**Small molecules identified in cooked lamb shoulder chop (Ovis aries)**

Cooked lamb shoulder chop was frozen, extracted with ethanol and analysed by reverse-phase liquid chromatography with tandem mass spectrometry in positive ion mode as part of a food metabolomics survey. Because the meat was prepared as eaten, seasonings may contribute compounds. Names come from library matching of fragment spectra and cover only a small part of the sample.

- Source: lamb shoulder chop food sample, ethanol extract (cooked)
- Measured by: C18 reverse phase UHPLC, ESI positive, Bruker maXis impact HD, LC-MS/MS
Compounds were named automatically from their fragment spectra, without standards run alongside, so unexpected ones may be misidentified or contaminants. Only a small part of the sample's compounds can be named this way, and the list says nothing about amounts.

- Anserine
- Carnosine
- N6-Succinyladenosine
- Phenylalanine
- Tryptophan

Anserine and carnosine are typical of skeletal muscle.